Proteome of purified heart mitochondria from 5-week-old control mice (1 to 260 of 1303)

Mitochondria were purified from the hearts of young mice carrying a loxP-flanked Ssbp1 allele but no cre recombinase, so mtSSB is intact. These mice are the controls in a study of mtSSB, the protein that coats single-stranded mitochondrial DNA and is needed to start mtDNA replication. The list shows which proteins make up a normal cardiac mitochondrion at this age.

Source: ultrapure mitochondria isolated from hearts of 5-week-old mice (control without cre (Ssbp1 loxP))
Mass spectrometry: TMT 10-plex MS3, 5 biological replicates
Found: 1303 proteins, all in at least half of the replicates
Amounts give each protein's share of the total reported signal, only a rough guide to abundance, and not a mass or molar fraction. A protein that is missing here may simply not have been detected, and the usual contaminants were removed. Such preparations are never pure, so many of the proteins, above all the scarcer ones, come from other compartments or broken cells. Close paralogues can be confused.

| gene | protein id | share (%) | annotated in |
| --- | --- | --- | --- |
| Atp5f1b | P56480 | 7.4 | mitochondrion |
| Atp5f1a | Q03265 | 6.5 | mitochondrion and cell membrane |
| Mdh2 | P08249 | 4 | mitochondrion |
| Hspd1 | P63038 | 2.9 | mitochondrion |
| Aco2 | Q99KI0 | 2.6 | mitochondrion |
| Ckmt2 | Q6P8J7 | 2.4 | mitochondrion |
| Etfb | Q9DCW4 | 2.3 | mitochondrion |
| Acat1 | Q8QZT1 | 2 | mitochondrion |
| Acaa2 | Q8BWT1 | 2 | mitochondrion |
| Etfa | Q99LC5 | 2 | mitochondrion |
| Uqcrb | Q9D855 | 1.9 | mitochondrion |
| Hadha | Q8BMS1 | 1.9 | mitochondrion |
| Atp5po | Q9DB20 | 1.8 | mitochondrion |
| Cox5b | P19536 | 1.5 | mitochondrion |
| Atp5pd | Q9DCX2 | 1.4 | mitochondrion |
| Cox4i1 | P19783 | 1.2 | mitochondrion |
| Atp5me | Q06185 | 1.2 | mitochondrion |
| Hadhb | Q99JY0 | 1.2 | mitochondrion and endoplasmic reticulum |
| Hspa9 | P38647 | 1.1 | mitochondrion and nucleus |
| Gatd3 | Q9D172 | 1.1 | mitochondrion |
| Atp5f1c | Q91VR2 | 1.1 | mitochondrion |
| Cox5a | P12787 | 1.1 | mitochondrion |
| Vdac1 | Q60932 | 0.99 | mitochondrion and cell membrane |
| Pdha1 | P35486 | 0.95 | mitochondrion |
| Suclg1 | Q9WUM5 | 0.95 | mitochondrion |
| Ndufb1 | P0DN34 | 0.84 | mitochondrion |
| Eci1 | P42125 | 0.84 | mitochondrion |
| Sdha | Q8K2B3 | 0.82 | mitochondrion |
| Myh6 | Q02566 | 0.78 | cytoplasm and myofibril |
| Chchd3 | Q9CRB9 | 0.77 | mitochondrion and cytoplasm |
| Got2 | P05202 | 0.75 | mitochondrion and cell membrane |
| Cs | Q9CZU6 | 0.75 | mitochondrion |
| Echs1 | Q8BH95 | 0.75 | mitochondrion |
| Ndufb10 | Q9DCS9 | 0.68 | mitochondrion |
| Tufm | Q8BFR5 | 0.67 | mitochondrion |
| Cox6c | Q9CPQ1 | 0.65 | mitochondrion |
| Cyc1 | Q9D0M3 | 0.63 | mitochondrion |
| Dld | O08749 | 0.63 | mitochondrion and nucleus |
| Fh | P97807 | 0.62 | mitochondrion and cytoplasm |
| Uqcrc2 | Q9DB77 | 0.62 | mitochondrion |
| Hadh | Q61425 | 0.61 | mitochondrion and nucleus |
| Atp5pf | P97450 | 0.6 | mitochondrion |
| Ndufb4 | Q9CQC7 | 0.55 | mitochondrion |
| Acadl | P51174 | 0.55 | mitochondrion |
| Acadvl | P50544 | 0.51 | mitochondrion |
| Immt | Q8CAQ8 | 0.5 | mitochondrion |
| Idh3a | Q9D6R2 | 0.48 | mitochondrion |
| Slc25a4 | P48962 | 0.47 | mitochondrion and membrane |
| Ndufs3 | Q9DCT2 | 0.47 | mitochondrion |
| Coq9 | Q8K1Z0 | 0.46 | mitochondrion |
| Aifm1 | Q9Z0X1 | 0.43 | mitochondrion and cytoplasm |
| Ndufs1 | Q91VD9 | 0.43 | mitochondrion |
| Oxct1 | Q9D0K2 | 0.38 | mitochondrion |
| Ndufa7 | Q9Z1P6 | 0.38 | mitochondrion |
| Uqcrq | Q9CQ69 | 0.37 | mitochondrion |
| Ndufa12 | Q7TMF3 | 0.36 | mitochondrion |
| Nnt | Q61941 | 0.36 | mitochondrion |
| Ndufa4 | Q62425 | 0.35 | mitochondrion |
| Cox6b1 | P56391 | 0.35 | mitochondrion |
| Sucla2 | Q9Z2I9 | 0.35 | mitochondrion |
| Tpm1 | P58771 | 0.35 | cytoplasm and cytoskeleton |
| Idh2 | P54071 | 0.34 | mitochondrion |
| Ndufa13 | Q9ERS2 | 0.34 | mitochondrion and nucleus |
| Phb2 | O35129 | 0.34 | mitochondrion and cytoplasm |
| Atp5pb | Q9CQQ7 | 0.34 | mitochondrion |
| Ogdh | Q60597 | 0.33 | mitochondrion and nucleus |
| Ndufa9 | Q9DC69 | 0.32 | mitochondrion |
| Dlst | Q9D2G2 | 0.32 | mitochondrion and nucleus |
| Dlat | Q8BMF4 | 0.31 | mitochondrion |
| Ndufs6 | P52503 | 0.29 | mitochondrion |
| Ndufs5 | Q99LY9 | 0.27 | mitochondrion |
| Uqcrfs1 | Q9CR68 | 0.26 | mitochondrion |
| Ndufa5 | Q9CPP6 | 0.26 | mitochondrion |
| Acadm | P45952 | 0.26 | mitochondrion |
| Apool | Q78IK4 | 0.25 | mitochondrion |
| Ndufv2 | Q9D6J6 | 0.25 | mitochondrion |
| Aldh6a1 | Q9EQ20 | 0.25 | mitochondrion |
| Ndufb9 | Q9CQJ8 | 0.24 | mitochondrion |
| Cycs | P62897 | 0.23 | mitochondrion |
| Idh3b | Q91VA7 | 0.22 |  |
| Uqcrc1 | Q9CZ13 | 0.22 | mitochondrion |
| Ndufa6 | Q9CQZ5 | 0.22 | mitochondrion |
| Crat | P47934 | 0.22 | endoplasmic reticulum and peroxisome |
| Atp5f1d | Q9D3D9 | 0.21 | mitochondrion |
| H3-3a/H3c2/H3c1/… | P84244 | 0.21 | nucleus and chromosome |
| Sdhb | Q9CQA3 | 0.21 | mitochondrion |
| Hspe1 | Q64433 | 0.21 | mitochondrion |
| Atp5mf | P56135 | 0.2 | mitochondrion |
| Pdhb | Q9D051 | 0.2 | mitochondrion |
| Mccc1 | Q99MR8 | 0.2 | mitochondrion |
| Etfdh | Q921G7 | 0.2 | mitochondrion |
| Cox7c | P17665 | 0.19 | mitochondrion |
| Eci2 | Q9WUR2 | 0.19 | mitochondrion and peroxisome |
| Micos13 | Q8R404 | 0.18 | mitochondrion |
| Prdx5 | P99029 | 0.18 | mitochondrion and cytoplasm |
| Opa1 | P58281 | 0.18 | mitochondrion |
| Pcca | Q91ZA3 | 0.18 | mitochondrion |
| Uqcr10 | Q8R1I1 | 0.17 | mitochondrion |
| Ppif | Q99KR7 | 0.16 | mitochondrion |
| Slc25a12 | Q8BH59 | 0.16 | mitochondrion |
| Hsdl2 | Q2TPA8 | 0.15 | peroxisome and mitochondrion |
| Ndufs4 | Q9CXZ1 | 0.15 | mitochondrion |
| Apoo | Q9DCZ4 | 0.15 | mitochondrion and endoplasmic reticulum |
| Lrpprc | Q6PB66 | 0.15 | mitochondrion and nucleus |
| Tfam | P40630 | 0.15 | mitochondrion and nucleus |
| Ak3 | Q9WTP7 | 0.15 | mitochondrion |
| Afg3l2 | Q8JZQ2 | 0.13 | mitochondrion |
| Acot2 | Q9QYR9 | 0.13 | mitochondrion |
| Pdhx | Q8BKZ9 | 0.13 | mitochondrion |
| Lonp1 | Q8CGK3 | 0.13 | mitochondrion |
| Aldh2 | P47738 | 0.12 | mitochondrion |
| Glud1 | P26443 | 0.12 | mitochondrion and endoplasmic reticulum |
| Clybl | Q8R4N0 | 0.12 | mitochondrion |
| Vwa8 | Q8CC88 | 0.12 | mitochondrion |
| Tnni3 | P48787 | 0.12 |  |
| Mecr | Q9DCS3 | 0.11 | mitochondrion |
| Ndufv1 | Q91YT0 | 0.11 | mitochondrion |
| Ech1 | O35459 | 0.11 | mitochondrion and peroxisome |
| Letm1 | Q9Z2I0 | 0.11 | mitochondrion |
| Phb1 | P67778 | 0.11 | mitochondrion and nucleus |
| Nipsnap2 | O55126 | 0.11 | mitochondrion and cytoplasm |
| Uqcrh | P99028 | 0.11 | mitochondrion |
| Coq8a | Q60936 | 0.1 | mitochondrion |
| Tnnt2 | P50752 | 0.1 |  |
| Acss1 | Q99NB1 | 0.1 | mitochondrion |
| Cox7a2 | P48771 | 0.1 | mitochondrion |
| Ak2 | Q9WTP6 | 0.1 | mitochondrion |
| Ndufs8 | Q8K3J1 | 0.098 | mitochondrion |
| Hint2 | Q9D0S9 | 0.097 | mitochondrion |
| Auh | Q9JLZ3 | 0.096 | mitochondrion |
| Taco1 | Q8K0Z7 | 0.095 | mitochondrion |
| Actc1/Acta2/Acta1/… | P68033 | 0.095 | cytoplasm and cytoskeleton |
| Dhrs4 | Q99LB2 | 0.095 | peroxisome |
| Ssbp1 | Q9CYR0 | 0.094 | mitochondrion |
| Slc25a3 | Q8VEM8 | 0.093 | mitochondrion |
| Cisd1 | Q91WS0 | 0.092 | mitochondrion |
| Chchd2 | Q9D1L0 | 0.091 | nucleus and mitochondrion |
| Ttn | A2ASS6 | 0.09 | cytoplasm and nucleus |
| Atp5mk | Q78IK2 | 0.09 | mitochondrion |
| Decr1 | Q9CQ62 | 0.09 | mitochondrion |
| Ndufb3 | Q9CQZ6 | 0.088 | mitochondrion |
| Atad3a | Q925I1 | 0.088 | mitochondrion |
| Mrpl12 | Q9DB15 | 0.085 | mitochondrion |
| Bckdha | P50136 | 0.085 | mitochondrion |
| Idh3g | P70404 | 0.084 | mitochondrion |
| Ndufa10 | Q99LC3 | 0.083 | mitochondrion |
| Mybpc3 | O70468 | 0.083 |  |
| Ndufa2 | Q9CQ75 | 0.082 | mitochondrion |
| Pccb | Q99MN9 | 0.08 | mitochondrion |
| Mrpl28 | Q9D1B9 | 0.08 | mitochondrion |
| Trap1 | Q9CQN1 | 0.078 | mitochondrion |
| Ndufs2 | Q91WD5 | 0.077 | mitochondrion |
| Timm44 | O35857 | 0.077 | mitochondrion |
| Acot13 | Q9CQR4 | 0.076 | cytoplasm and cytosol |
| Kgd4 | Q9CQX8 | 0.074 | mitochondrion |
| Nfu1 | Q9QZ23 | 0.074 | mitochondrion and cytoplasm |
| Hibadh | Q99L13 | 0.074 | mitochondrion |
| Aldh5a1 | Q8BWF0 | 0.073 | mitochondrion |
| Mrps31 | Q61733 | 0.073 | mitochondrion |
| H4c1 | P62806 | 0.071 | nucleus and chromosome |
| Ndufb7 | Q9CR61 | 0.07 | mitochondrion |
| Mrpl1 | Q99N96 | 0.07 | mitochondrion |
| Msrb2 | Q78J03 | 0.069 | mitochondrion |
| Cpt1b | Q924X2 | 0.069 | mitochondrion |
| Lap3 | Q9CPY7 | 0.068 | cytoplasm |
| Ivd | Q9JHI5 | 0.068 | mitochondrion |
| Ndufb8 | Q9D6J5 | 0.067 | mitochondrion |
| Dbt | P53395 | 0.066 | mitochondrion |
| Aldh4a1 | Q8CHT0 | 0.065 | mitochondrion |
| Myl2 | P51667 | 0.064 | cytoplasm and myofibril |
| Aldh1b1 | Q9CZS1 | 0.064 | mitochondrion |
| Hspa8 | P63017 | 0.063 | cytoplasm and melanosome |
| Slc25a5 | P51881 | 0.062 | mitochondrion and membrane |
| Pitrm1 | Q8K411 | 0.062 | mitochondrion |
| Coq6 | Q8R1S0 | 0.06 | mitochondrion and Golgi |
| Eno3 | P21550 | 0.06 | cytoplasm |
| Mrps23 | Q8VE22 | 0.06 | mitochondrion |
| Pnpt1 | Q8K1R3 | 0.06 | cytoplasm and mitochondrion |
| Clpp | O88696 | 0.06 | mitochondrion |
| Fabp3 | P11404 | 0.059 | cytoplasm |
| Ndufv3 | Q3U422 | 0.059 |  |
| Hk1 | P17710 | 0.059 | mitochondrion and cytoplasm |
| Atp5mg | Q9CPQ8 | 0.058 | mitochondrion |
| Fech | P22315 | 0.058 | mitochondrion |
| Mrpl41 | Q9CQN7 | 0.057 | mitochondrion |
| Cpt2 | P52825 | 0.057 | mitochondrion |
| Coq7 | P97478 | 0.055 | mitochondrion |
| Adhfe1 | Q8R0N6 | 0.055 | mitochondrion |
| Mmut | P16332 | 0.054 | mitochondrion and cytoplasm |
| Mrpl9 | Q99N94 | 0.054 | mitochondrion |
| Mrpl43 | Q99N89 | 0.053 | mitochondrion |
| Mrpl11 | Q9CQF0 | 0.053 | mitochondrion |
| Bphl | Q8R164 | 0.053 | mitochondrion |
| Mix23 | Q8R3Q6 | 0.052 |  |
| Suclg2 | Q9Z2I8 | 0.052 | mitochondrion |
| Slc25a13 | Q9QXX4 | 0.051 | mitochondrion |
| Pdia3 | P27773 | 0.05 | endoplasmic reticulum and melanosome |
| Gapdh | P16858 | 0.05 | cytoplasm and cytosol |
| Iars2 | Q8BIJ6 | 0.049 | mitochondrion |
| Des | P31001 | 0.049 | cytoplasm and myofibril |
| Grpel1 | Q99LP6 | 0.049 | mitochondrion |
| Pmpcb | Q9CXT8 | 0.048 | mitochondrion |
| H1-3/H1-2 | P43277 | 0.048 | nucleus and chromosome |
| Atp5if1 | E9PV44 | 0.048 |  |
| Gfm1 | Q8K0D5 | 0.047 | mitochondrion |
| Ndufs7 | Q9DC70 | 0.047 | mitochondrion |
| Acads | Q07417 | 0.046 | mitochondrion |
| Sod1 | P08228 | 0.046 | cytoplasm and nucleus |
| Vdac2 | Q60930 | 0.045 | mitochondrion and membrane |
| Mrps34 | Q9JIK9 | 0.045 | mitochondrion |
| Dut | Q9CQ43 | 0.045 | nucleus |
| Myl3 | P09542 | 0.044 |  |
| Dhodh | O35435 | 0.044 | mitochondrion |
| Hsd17b10 | Q99N15 | 0.044 |  |
| Hspa5 | P20029 | 0.044 | endoplasmic reticulum and melanosome |
| Naca | P70670 | 0.044 | cytoplasm and nucleus |
| Mrps11 | Q9DCA2 | 0.043 | mitochondrion |
| Mrps22 | Q9CXW2 | 0.042 | mitochondrion |
| Mrpl13 | Q9D1P0 | 0.042 | mitochondrion |
| Gadd45gip1 | Q9CR59 | 0.041 | mitochondrion and nucleus |
| Perm1 | Q149B8 | 0.041 | cytoplasm and nucleus |
| Mccc2 | Q3ULD5 | 0.041 | mitochondrion |
| Mrpl24 | Q9CQ06 | 0.041 | mitochondrion |
| Ociad1 | Q9CRD0 | 0.04 | endosome |
| Ppa2 | Q91VM9 | 0.039 | mitochondrion |
| Mmab | Q9D273 | 0.039 | mitochondrion |
| Glod4 | Q9CPV4 | 0.038 | mitochondrion |
| Acsl1 | P41216 | 0.038 | mitochondrion and peroxisome |
| Sirt5 | Q8K2C6 | 0.038 | mitochondrion and cytoplasm |
| Plpbp | Q9Z2Y8 | 0.038 |  |
| Hibch | Q8QZS1 | 0.038 | mitochondrion |
| Spryd4 | Q91WK1 | 0.038 |  |
| Mrrf | Q9D6S7 | 0.037 | mitochondrion |
| Kif5b | Q61768 | 0.037 | cytoplasm and cytoskeleton |
| Gcdh | Q60759 | 0.037 | mitochondrion |
| Mrpl3 | Q99N95 | 0.036 | mitochondrion |
| Hsd17b8 | P50171 | 0.036 | mitochondrion |
| Atp5f1e | P56382 | 0.036 | mitochondrion |
| Rpl21 | O09167 | 0.036 | cytoplasm and cytosol |
| Hccs | P53702 | 0.036 | mitochondrion and membrane |
| H2bc12/H2bc4/H2bc9/… | Q8CGP1 | 0.036 | nucleus and chromosome |
| Atp2a2 | O55143 | 0.036 | endoplasmic reticulum and sarcoplasmic reticulum membrane |
| Lyrm4 | Q8K215 | 0.035 | mitochondrion and nucleus |
| Tpi1 | P17751 | 0.035 | cytoplasm |
| Ndufb11 | O09111 | 0.035 | mitochondrion |
| Oat | P29758 | 0.034 | mitochondrion |
| Mrps9 | Q9D7N3 | 0.034 | mitochondrion |
| Vim | P20152 | 0.034 | cytoplasm and cytoskeleton |
| Mrpl39 | Q9JKF7 | 0.034 | mitochondrion |
| Endog | O08600 | 0.033 | mitochondrion |
| Lyrm9 | Q3UN90 | 0.033 |  |
| Prdx3 | P20108 | 0.033 | mitochondrion and cytoplasm |
| Ecsit | Q9QZH6 | 0.032 | cytoplasm and nucleus |
| Cbr1 | P48758 | 0.032 | cytoplasm |
| Chchd6 | Q91VN4 | 0.032 | mitochondrion |
| Ppia | P17742 | 0.032 | cytoplasm and secreted |
| Ckap4 | Q8BMK4 | 0.032 | endoplasmic reticulum and cell membrane |
| Mrpl19 | Q9D338 | 0.031 | mitochondrion |
| Aldoa | P05064 | 0.031 | cytoplasm and myofibril |
| Serpinh1 | P19324 | 0.031 | endoplasmic reticulum |

The most abundant proteins are ATP synthase subunits, citric acid cycle enzymes such as malate dehydrogenase and aconitase, and fatty acid beta-oxidation enzymes, as expected for the heavily oxidative heart. The sarcomeric mitochondrial creatine kinase Ckmt2 ranks near the top. Cardiac myosin heavy chain (Myh6) shows that the preparation carries some myofibrillar material.